# Proteins co-purifying with a clogging Tom40 beta-barrel construct in baker's yeast mitochondria

Beta-barrel proteins of the mitochondrial outer membrane, such as the import pore Tom40 and the porins, are inserted by the sorting and assembly machinery (SAM) complex. A truncated Tom40 variant carrying beta-strands 2 to 19 and an N-terminal FLAG tag stalls in the SAM complex and clogs it. This construct was expressed in Saccharomyces cerevisiae and purified with anti-FLAG antibody. Its co-purifying proteins were compared with those from the same purification on wild-type cells lacking a FLAG-tagged bait.

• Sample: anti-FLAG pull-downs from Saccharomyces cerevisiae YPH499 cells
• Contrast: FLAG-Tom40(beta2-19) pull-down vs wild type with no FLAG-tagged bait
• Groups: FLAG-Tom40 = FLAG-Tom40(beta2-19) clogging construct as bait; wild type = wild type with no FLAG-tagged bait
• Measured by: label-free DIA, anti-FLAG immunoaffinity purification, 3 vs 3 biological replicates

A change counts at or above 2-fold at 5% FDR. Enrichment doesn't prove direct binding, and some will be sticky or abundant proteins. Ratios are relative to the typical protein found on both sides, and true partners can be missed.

Of 2393 proteins compared, 13 were enriched.

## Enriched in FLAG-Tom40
gene,accession,description,fold,same_direction_in,q
SAM50,P53969,Sorting assembly machinery 50 kDa subunit,83x,3/3,5e-08
SAM35,P14693,Sorting assembly machinery 35 kDa subunit,54x,3/3,2e-08
POR1,P04840,Non-selective voltage-gated ion channel 1,53x,3/3,8e-08
MPM1,P40364,Mitochondrial peculiar membrane protein 1,32x,3/3,1e-06
SAM37,P50110,Sorting assembly machinery 37 kDa subunit,15x,3/3,2e-06
POR2,P40478,Non-selective voltage-gated ion channel 2,10x,3/3,2e-05
YMR187C,Q03236,Uncharacterized protein YMR187C,7.1x,3/3,0.007
ALO1,P54783,"D-arabinono-1,4-lactone oxidase",4.6x,3/3,9e-06
TSC10,P38342,3-ketodihydrosphingosine reductase TSC10,3.3x,3/3,0.0001
TGL2,P54857,Triacylglycerol lipase 2,2.4x,3/3,0.02
TOM40,P23644,Mitochondrial import receptor subunit TOM40,2.4x,3/3,0.03
MDM32,Q12171,Mitochondrial distribution and morphology protein 32,2.2x,3/3,0.03
YPR098C,Q06089,Uncharacterized mitochondrial outer membrane protein YPR098C,2x,3/3,0.02

The most enriched proteins include the SAM subunits Sam50, Sam35 and Sam37 and the outer membrane beta-barrel porins Por1 and Por2. Tom40, whose signal includes the Tom40-derived bait, rises only 2.4-fold. This fits a construct that is trapped at the SAM complex during beta-barrel insertion. Because the control carries no bait, the list measures enrichment over background binding and does not distinguish direct from indirect partners.